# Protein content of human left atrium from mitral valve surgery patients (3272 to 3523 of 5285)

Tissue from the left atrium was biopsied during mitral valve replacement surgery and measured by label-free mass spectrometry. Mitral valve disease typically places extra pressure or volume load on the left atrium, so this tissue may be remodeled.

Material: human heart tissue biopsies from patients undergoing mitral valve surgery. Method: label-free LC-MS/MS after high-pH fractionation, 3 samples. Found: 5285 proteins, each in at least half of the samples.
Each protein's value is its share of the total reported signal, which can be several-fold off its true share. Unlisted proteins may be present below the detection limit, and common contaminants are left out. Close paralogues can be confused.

| Gene | Accession | Protein | Abundance (ppm) |
| --- | --- | --- | --- |
| KDSR | ENSP00000385083 | 3-ketodihydrosphingosine reductase | 7.2 |
| ISCA1 | Q9BUE6 | Iron-sulfur cluster assembly 1 homolog, mitochondrial | 7.1 |
| ACOT7 | O00154 | Cytosolic acyl coenzyme A thioester hydrolase | 7.1 |
| PELO | Q9BRX2 | Protein pelota homolog | 7.1 |
| CMPK2 | Q5EBM0 | UMP-CMP kinase 2, mitochondrial | 7.1 |
| ADAM10 | O14672 | Disintegrin and metalloproteinase domain-containing protein 10 | 7.1 |
| UNC13D | Q70J99 | Protein unc-13 homolog D | 7.1 |
| MTPAP | Q9NVV4 | Poly(A) RNA polymerase, mitochondrial | 7.1 |
| PAMR1 | Q6UXH9 | Inactive serine protease PAMR1 | 7.1 |
| PRKD2 | Q9BZL6 | Serine/threonine-protein kinase D2 | 7.1 |
| GATD1 | Q8NB37 | Glutamine amidotransferase-like class 1 domain-containing protein 1 | 7.1 |
| NUP133 | Q8WUM0 | Nuclear pore complex protein Nup133 | 7.1 |
| PRRC1 | Q96M27 | Protein PRRC1 | 7.1 |
| TBC1D2B | Q9UPU7 | TBC1 domain family member 2B | 7.1 |
| ODR4 | Q5SWX8 | Protein odr-4 homolog | 7 |
| IGSF8 | Q969P0 | Immunoglobulin superfamily member 8 | 7 |
| HTRA1 | Q92743 | Serine protease HTRA1 | 7 |
| SRBD1 | Q8N5C6 | S1 RNA-binding domain-containing protein 1 | 7 |
| MTHFR | P42898 | Methylenetetrahydrofolate reductase (NADPH) | 7 |
| AKR1D1 | P51857 | Aldo-keto reductase family 1 member D1 | 7 |
| PSME3 | P61289 | Proteasome activator complex subunit 3 | 7 |
| NGLY1 | Q96IV0 | Peptide-N(4)-(N-acetyl-beta-glucosaminyl)asparagine amidase | 7 |
| GAPVD1 | Q14C86 | GTPase-activating protein and VPS9 domain-containing protein 1 | 7 |
| MIB2 | Q96AX9 | E3 ubiquitin-protein ligase MIB2 | 7 |
| BUB3 | O43684 | Mitotic checkpoint protein BUB3 | 7 |
| ARSB | P15848 | Arylsulfatase B | 7 |
| RIC8A | Q9NPQ8 | Chaperone Ric-8A | 7 |
| RPUSD2 | Q8IZ73 | Pseudouridylate synthase RPUSD2 | 7 |
| PEF1 | Q9UBV8 | Peflin | 7 |
| HDDC3 | Q8N4P3 | Guanosine-3',5'-bis(diphosphate) 3'-pyrophosphohydrolase MESH1 | 7 |
| L1CAM | P32004 | Neural cell adhesion molecule L1 | 7 |
| QRSL1 | Q9H0R6 | Glutamyl-tRNA(Gln) amidotransferase subunit A, mitochondrial | 7 |
| NUDT14 | O95848 | Uridine diphosphate glucose pyrophosphatase NUDT14 | 7 |
| DDX42 | Q86XP3 | ATP-dependent RNA helicase DDX42 | 7 |
| WDR91 | A4D1P6 | WD repeat-containing protein 91 | 6.9 |
| TOR1AIP2 | Q8NFQ8 | Torsin-1A-interacting protein 2 | 6.9 |
| HSD17B11 | Q8NBQ5 | Estradiol 17-beta-dehydrogenase 11 | 6.9 |
| NXN | Q6DKJ4 | Nucleoredoxin | 6.9 |
| RBM12 | Q9NTZ6 | RNA-binding protein 12 | 6.9 |
| MYCBP | Q99417 | c-Myc-binding protein | 6.9 |
| PDCD4 | Q53EL6 | Programmed cell death protein 4 | 6.9 |
| KTI12 | Q96EK9 | Protein KTI12 homolog | 6.9 |
| PDZD2 | O15018 | PDZ domain-containing protein 2 | 6.9 |
| EWSR1 | Q01844 | RNA-binding protein EWS | 6.9 |
| RILP | Q96NA2 | Rab-interacting lysosomal protein | 6.9 |
| LYRM1 | O43325 | LYR motif-containing protein 1 | 6.9 |
| ACSL6 | ENSP00000368566 | acyl-CoA synthetase long-chain family member 6 | 6.8 |
| ISYNA1 | Q9NPH2 | Inositol-3-phosphate synthase 1 | 6.8 |
| ADSS2 | P30520 | Adenylosuccinate synthetase isozyme 2 | 6.8 |
| IGFBP5 | P24593 | Insulin-like growth factor-binding protein 5 | 6.8 |
| PCOLCE2 | Q9UKZ9 | Procollagen C-endopeptidase enhancer 2 | 6.8 |
| EIPR1 | Q53HC9 | EARP and GARP complex-interacting protein 1 | 6.8 |
| DPYD | Q12882 | Dihydropyrimidine dehydrogenase [NADP(+)] | 6.8 |
| MNDA | P41218 | Myeloid cell nuclear differentiation antigen | 6.8 |
| DYRK1A | Q13627 | Dual specificity tyrosine-phosphorylation-regulated kinase 1A | 6.8 |
| PRPF6 | O94906 | Pre-mRNA-processing factor 6 | 6.8 |
| TAB1 | Q15750 | TGF-beta-activated kinase 1 and MAP3K7-binding protein 1 | 6.8 |
| HK2 | P52789 | Hexokinase-2 | 6.8 |
| DCTN6 | O00399 | Dynactin subunit 6 | 6.8 |
| SELENOO | Q9BVL4 | Protein adenylyltransferase SelO, mitochondrial | 6.7 |
| RAB9B | Q9NP90 | Ras-related protein Rab-9B | 6.7 |
| DCPS | Q96C86 | m7GpppX diphosphatase | 6.7 |
| WIPI2 | Q9Y4P8 | WD repeat domain phosphoinositide-interacting protein 2 | 6.7 |
| GGA3 | Q9NZ52 | ADP-ribosylation factor-binding protein GGA3 | 6.7 |
| XIRP2 | A4UGR9 | Xin actin-binding repeat-containing protein 2 | 6.7 |
| CHTOP | Q9Y3Y2 | Chromatin target of PRMT1 protein | 6.7 |
| PAIP1 | Q9H074 | Polyadenylate-binding protein-interacting protein 1 | 6.7 |
| ENPP4 | Q9Y6X5 | Bis(5'-adenosyl)-triphosphatase ENPP4 | 6.7 |
| SSPN | Q14714 | Sarcospan | 6.7 |
| SF3B5 | Q9BWJ5 | Splicing factor 3B subunit 5 | 6.7 |
| SRSF10 | O75494 | Serine/arginine-rich splicing factor 10 | 6.7 |
| DNAJB2 | P25686 | DnaJ homolog subfamily B member 2 | 6.7 |
| ICAM1 | P05362 | Intercellular adhesion molecule 1 | 6.7 |
| PODN | Q7Z5L7 | Podocan | 6.7 |
| NELFB | Q8WX92 | Negative elongation factor B | 6.7 |
| TIMM29 | Q9BSF4 | Mitochondrial import inner membrane translocase subunit Tim29 | 6.7 |
| RBM4/RBM4B | Q9BWF3 | RNA-binding protein 4 | 6.7 |
| FHOD3 | Q2V2M9 | FH1/FH2 domain-containing protein 3 | 6.7 |
| AL136295.1 | ENSP00000433967 | transmembrane 9 superfamily member 1 | 6.7 |
| SEH1L | Q96EE3 | Nucleoporin SEH1 | 6.6 |
| DENND4C | Q5VZ89 | DENN domain-containing protein 4C | 6.6 |
| GGPS1 | O95749 | Geranylgeranyl pyrophosphate synthase | 6.6 |
| SPATS2L | Q9NUQ6 | SPATS2-like protein | 6.6 |
| RBSN | Q9H1K0 | Rabenosyn-5 | 6.6 |
| KPNA1 | P52294 | Importin subunit alpha-5 | 6.6 |
| MAPDA | Q6DHV7 | N6-Methyl-AMP deaminase | 6.6 |
| MKRN2 | Q9H000 | E3 ubiquitin-protein ligase makorin-2 | 6.6 |
| HDAC2 | Q92769 | Histone deacetylase 2 | 6.6 |
| GALNT2 | Q10471 | Polypeptide N-acetylgalactosaminyltransferase 2 | 6.6 |
| EIF4EBP2 | Q13542 | Eukaryotic translation initiation factor 4E-binding protein 2 | 6.6 |
| VPS51 | Q9UID3 | Vacuolar protein sorting-associated protein 51 homolog | 6.6 |
| GCAT | O75600 | 2-amino-3-ketobutyrate coenzyme A ligase, mitochondrial | 6.5 |
| SRSF11 | Q05519 | Serine/arginine-rich splicing factor 11 | 6.5 |
| EVL | Q9UI08 | Ena/VASP-like protein | 6.5 |
| HNRNPLL | Q8WVV9 | Heterogeneous nuclear ribonucleoprotein L-like | 6.5 |
| IFIT3 | O14879 | Interferon-induced protein with tetratricopeptide repeats 3 | 6.5 |
| STARD9 | Q9P2P6 | StAR-related lipid transfer protein 9 | 6.5 |
| PIP4K2A | P48426 | Phosphatidylinositol 5-phosphate 4-kinase type-2 alpha | 6.5 |
| GRK2 | P25098 | Beta-adrenergic receptor kinase 1 | 6.5 |
| RMDN3 | Q96TC7 | Regulator of microtubule dynamics protein 3 | 6.5 |
| CHCHD1 | Q96BP2 | Small ribosomal subunit protein mS37 | 6.5 |
| NOP56 | O00567 | Nucleolar protein 56 | 6.5 |
| PARVB | Q9HBI1 | Beta-parvin | 6.5 |
| RNASE1 | P07998 | Ribonuclease pancreatic | 6.5 |
| RAB6B | Q9NRW1 | Ras-related protein Rab-6B | 6.5 |
| ELAC2 | Q9BQ52 | Zinc phosphodiesterase ELAC protein 2 | 6.5 |
| ZER1 | Q7Z7L7 | Protein zer-1 homolog | 6.5 |
| SRSF5 | Q13243 | Serine/arginine-rich splicing factor 5 | 6.5 |
| VWA5A | O00534 | von Willebrand factor A domain-containing protein 5A | 6.5 |
| SCAMP2 | O15127 | Secretory carrier-associated membrane protein 2 | 6.5 |
| TCERG1 | O14776 | Transcription elongation regulator 1 | 6.5 |
| USP8 | P40818 | Ubiquitin carboxyl-terminal hydrolase 8 | 6.5 |
| DKC1 | O60832 | H/ACA ribonucleoprotein complex subunit DKC1 | 6.4 |
| CCDC88A | Q3V6T2 | Girdin | 6.4 |
| TESC | Q96BS2 | Calcineurin B homologous protein 3 | 6.4 |
| YLPM1 | P49750 | YLP motif-containing protein 1 | 6.4 |
| NUB1 | Q9Y5A7 | NEDD8 ultimate buster 1 | 6.4 |
| NSMCE1 | Q8WV22 | Non-structural maintenance of chromosomes element 1 homolog | 6.4 |
| UBE4B | O95155 | Ubiquitin conjugation factor E4 B | 6.4 |
| MT-ATP6 | P00846 | ATP synthase F(0) complex subunit a | 6.3 |
| ELANE | P08246 | Neutrophil elastase | 6.3 |
| TACC1 | O75410 | Transforming acidic coiled-coil-containing protein 1 | 6.3 |
| WIPF1 | O43516 | WAS/WASL-interacting protein family member 1 | 6.3 |
| RABGGTB | P53611 | Geranylgeranyl transferase type-2 subunit beta | 6.3 |
| THEM6 | Q8WUY1 | Protein THEM6 | 6.3 |
| AGO1 | Q9UL18 | Protein argonaute-1 | 6.3 |
| NUDT16 | Q96DE0 | U8 snoRNA-decapping enzyme | 6.3 |
| BCCIP | Q9P287 | BRCA2 and CDKN1A-interacting protein | 6.3 |
| PNPLA6 | Q8IY17 | Patatin-like phospholipase domain-containing protein 6 | 6.3 |
| MTA2 | O94776 | Metastasis-associated protein MTA2 | 6.3 |
| LIMD1 | Q9UGP4 | LIM domain-containing protein 1 | 6.3 |
| YTHDF3 | ENSP00000478490 | YTH domain family, member 3 | 6.3 |
| LSM8 | O95777 | U6 snRNA-associated Sm-like protein LSm8 | 6.3 |
| SENP8 | Q96LD8 | Sentrin-specific protease 8 | 6.3 |
| LANCL2 | Q9NS86 | LanC-like protein 2 | 6.3 |
| MRPL32 | Q9BYC8 | Large ribosomal subunit protein bL32m | 6.3 |
| NQO1 | P15559 | NAD(P)H dehydrogenase [quinone] 1 | 6.3 |
| USP28 | Q96RU2 | Ubiquitin carboxyl-terminal hydrolase 28 | 6.3 |
| PDK4 | Q16654 | [Pyruvate dehydrogenase (acetyl-transferring)] kinase isozyme 4, mitochondrial | 6.3 |
| PGGT1B | P53609 | Geranylgeranyl transferase type-1 subunit beta | 6.3 |
| ARHGEF10L | Q9HCE6 | Rho guanine nucleotide exchange factor 10-like protein | 6.2 |
| CA13 | Q8N1Q1 | Carbonic anhydrase 13 | 6.2 |
| MPP7 | Q5T2T1 | MAGUK p55 subfamily member 7 | 6.2 |
| C11orf96 | Q7Z7L8 | Uncharacterized protein C11orf96 | 6.2 |
| ARHGEF6 | Q15052 | Rho guanine nucleotide exchange factor 6 | 6.2 |
| SCYL1 | Q96KG9 | N-terminal kinase-like protein | 6.2 |
| GLYR1 | Q49A26 | Cytokine-like nuclear factor N-PAC | 6.2 |
| BBS2 | Q9BXC9 | BBSome complex member BBS2 | 6.2 |
| RBPMS2 | Q6ZRY4 | RNA-binding protein with multiple splicing 2 | 6.2 |
| LSM12 | Q3MHD2 | Protein LSM12 | 6.2 |
| MICAL3 | Q7RTP6 | [F-actin]-monooxygenase MICAL3 | 6.2 |
| BABAM1 | Q9NWV8 | BRISC and BRCA1-A complex member 1 | 6.2 |
| CBX1 | P83916 | Chromobox protein homolog 1 | 6.2 |
| TATDN3 | Q17R31 | Deoxyribonuclease TATDN3 | 6.2 |
| TMEM14C | Q9P0S9 | Transmembrane protein 14C | 6.2 |
| FKBP7 | Q9Y680 | Peptidyl-prolyl cis-trans isomerase FKBP7 | 6.2 |
| MRPS12 | O15235 | Small ribosomal subunit protein uS12m | 6.2 |
| TRAPPC3 | ENSP00000480332 | trafficking protein particle complex 3 | 6.2 |
| RBFA | Q8N0V3 | Putative ribosome-binding factor A, mitochondrial | 6.2 |
| CFP | P27918 | Properdin | 6.2 |
| MPRIP | Q6WCQ1 | Myosin phosphatase Rho-interacting protein | 6.2 |
| DR1 | Q01658 | Protein Dr1 | 6.2 |
| ATP13A1 | Q9HD20 | Endoplasmic reticulum transmembrane helix translocase | 6.2 |
| HMCN2 | Q8NDA2 | Hemicentin-2 | 6.1 |
| ANKLE2 | Q86XL3 | Ankyrin repeat and LEM domain-containing protein 2 | 6.1 |
| PPM1H | Q9ULR3 | Protein phosphatase 1H | 6.1 |
| FCGRT | P55899 | IgG receptor FcRn large subunit p51 | 6.1 |
| TK2 | ENSP00000299697 | thymidine kinase 2, mitochondrial | 6.1 |
| VPS26C | O14972 | Vacuolar protein sorting-associated protein 26C | 6.1 |
| FNBP4 | Q8N3X1 | Formin-binding protein 4 | 6.1 |
| PNKD | Q8N490 | Probable thioesterase PNKD | 6.1 |
| POPDC2 | Q9HBU9 | Popeye domain-containing protein 2 | 6.1 |
| RCHY1 | Q96PM5 | RING finger and CHY zinc finger domain-containing protein 1 | 6.1 |
| PPP2R2D | Q66LE6 | Serine/threonine-protein phosphatase 2A 55 kDa regulatory subunit B delta isoform | 6.1 |
| MTRF1 | O75570 | Peptide chain release factor 1, mitochondrial | 6.1 |
| EGLN1 | Q9GZT9 | Egl nine homolog 1 | 6.1 |
| PARP4 | Q9UKK3 | Protein mono-ADP-ribosyltransferase PARP4 | 6.1 |
| MYO1B | O43795 | Unconventional myosin-Ib | 6.1 |
| NFIA | Q12857 | Nuclear factor 1 A-type | 6.1 |
| FNBP1 | Q96RU3 | Formin-binding protein 1 | 6.1 |
| SIRPA | P78324 | Tyrosine-protein phosphatase non-receptor type substrate 1 | 6 |
| TPCN1 | Q9ULQ1 | Two pore channel protein 1 | 6 |
| TM9SF3 | Q9HD45 | Transmembrane 9 superfamily member 3 | 6 |
| DHX32 | Q7L7V1 | Putative pre-mRNA-splicing factor ATP-dependent RNA helicase DHX32 | 6 |
| PHKA2 | P46019 | Phosphorylase b kinase regulatory subunit alpha, liver isoform | 6 |
| NUP98 | P52948 | Nuclear pore complex protein Nup98-Nup96 | 6 |
| EDC4 | Q6P2E9 | Enhancer of mRNA-decapping protein 4 | 6 |
| PRP4K | Q13523 | Serine/threonine-protein kinase PRP4 homolog | 6 |
| COMMD2 | Q86X83 | COMM domain-containing protein 2 | 6 |
| TPRG1L | Q5T0D9 | Tumor protein p63-regulated gene 1-like protein | 6 |
| SELENOM | Q8WWX9 | Selenoprotein M | 6 |
| REPS1 | Q96D71 | RalBP1-associated Eps domain-containing protein 1 | 6 |
| GIT1 | Q9Y2X7 | ARF GTPase-activating protein GIT1 | 6 |
| ACTR10 | Q9NZ32 | Actin-related protein 10 | 6 |
| GGA1 | Q9UJY5 | ADP-ribosylation factor-binding protein GGA1 | 6 |
| ARMC10 | Q8N2F6 | Armadillo repeat-containing protein 10 | 6 |
| OVCA2 | Q8WZ82 | Esterase OVCA2 | 6 |
| FLT1 | P17948 | Vascular endothelial growth factor receptor 1 | 6 |
| ZFYVE16 | Q7Z3T8 | Zinc finger FYVE domain-containing protein 16 | 6 |
| GNAI3 | P08754 | Guanine nucleotide-binding protein G(i) subunit alpha-3 | 5.9 |
| TRMT61B | Q9BVS5 | tRNA (adenine(58)-N(1))-methyltransferase, mitochondrial | 5.9 |
| HTD2 | P86397 | Hydroxyacyl-thioester dehydratase type 2, mitochondrial | 5.9 |
| MIEF1 | Q9NQG6 | Mitochondrial dynamics protein MIEF1 | 5.9 |
| H1-3 | P16402 | Histone H1.3 | 5.9 |
| ELP1 | O95163 | Elongator complex protein 1 | 5.9 |
| CFHR2 | P36980 | Complement factor H-related protein 2 | 5.9 |
| TRAPPC11 | Q7Z392 | Trafficking protein particle complex subunit 11 | 5.9 |
| XRN1 | Q8IZH2 | 5'-3' exoribonuclease 1 | 5.9 |
| PIP4K2C | Q8TBX8 | Phosphatidylinositol 5-phosphate 4-kinase type-2 gamma | 5.9 |
| NOP58 | Q9Y2X3 | Nucleolar protein 58 | 5.9 |
| PSPH | P78330 | Phosphoserine phosphatase | 5.9 |
| SUMO1 | P63165 | Small ubiquitin-related modifier 1 | 5.9 |
| PPP3CA | Q08209 | Protein phosphatase 3 catalytic subunit alpha | 5.9 |
| MRPL51 | Q4U2R6 | Large ribosomal subunit protein mL51 | 5.9 |
| RNF214 | Q8ND24 | RING finger protein 214 | 5.9 |
| FTO | Q9C0B1 | Alpha-ketoglutarate-dependent dioxygenase FTO | 5.9 |
| CNOT4 | O95628 | CCR4-NOT transcription complex subunit 4 | 5.9 |
| TBC1D17 | Q9HA65 | TBC1 domain family member 17 | 5.9 |
| SRXN1 | Q9BYN0 | Sulfiredoxin-1 | 5.9 |
| AC008878.3 | ENSP00000471635 | Rho guanine nucleotide exchange factor 18 | 5.9 |
| RETN | Q9HD89 | Resistin | 5.9 |
| SNRPC | P09234 | U1 small nuclear ribonucleoprotein C | 5.9 |
| TBL1XR1 | Q9BZK7 | F-box-like/WD repeat-containing protein TBL1XR1 | 5.9 |
| CDK5 | Q00535 | Cyclin-dependent kinase 5 | 5.8 |
| AKT2 | P31751 | RAC-beta serine/threonine-protein kinase | 5.8 |
| PLPP7 | Q8NBV4 | Inactive phospholipid phosphatase 7 | 5.8 |
| GAS7 | O60861 | Growth arrest-specific protein 7 | 5.8 |
| BABAM2 | Q9NXR7 | BRISC and BRCA1-A complex member 2 | 5.8 |
| DNAJC10 | Q8IXB1 | DnaJ homolog subfamily C member 10 | 5.8 |
| SDF2L1 | Q9HCN8 | Stromal cell-derived factor 2-like protein 1 | 5.8 |
| VTI1B | Q9UEU0 | Vesicle transport through interaction with t-SNAREs homolog 1B | 5.8 |
| RFK | Q969G6 | Riboflavin kinase | 5.8 |
| RABL6 | Q3YEC7 | Rab-like protein 6 | 5.8 |
| PPP1R3G | B7ZBB8 | Protein phosphatase 1 regulatory subunit 3G | 5.8 |
| FNBP1L | Q5T0N5 | Formin-binding protein 1-like | 5.8 |
| BAD | Q92934 | Bcl2-associated agonist of cell death | 5.8 |
| TMX1 | Q9H3N1 | Thioredoxin-related transmembrane protein 1 | 5.8 |
| CARNS1 | A5YM72 | Carnosine synthase 1 | 5.8 |
| JAG1 | P78504 | Protein jagged-1 | 5.8 |
| PCDH1 | Q08174 | Protocadherin-1 | 5.8 |
| SYF2 | O95926 | Pre-mRNA-splicing factor SYF2 | 5.8 |
| CASK | ENSP00000367408 | calcium/calmodulin-dependent serine protein kinase (MAGUK family) | 5.8 |
| TP53RK | Q96S44 | EKC/KEOPS complex subunit TP53RK | 5.7 |
| PATL1 | Q86TB9 | Protein PAT1 homolog 1 | 5.7 |
| LETMD1 | Q6P1Q0 | LETM1 domain-containing protein 1 | 5.7 |
| CETN2 | P41208 | Centrin-2 | 5.7 |
| AHSP | Q9NZD4 | Alpha-hemoglobin-stabilizing protein | 5.7 |
| PKN1 | Q16512 | Serine/threonine-protein kinase N1 | 5.7 |
| GGH | Q92820 | Gamma-glutamyl hydrolase | 5.7 |
| UCKL1 | Q9NWZ5 | Uridine-cytidine kinase-like 1 | 5.7 |
| TIMM22 | Q9Y584 | Mitochondrial import inner membrane translocase subunit Tim22 | 5.7 |
| PLCG1 | P19174 | 1-phosphatidylinositol 4,5-bisphosphate phosphodiesterase gamma-1 | 5.7 |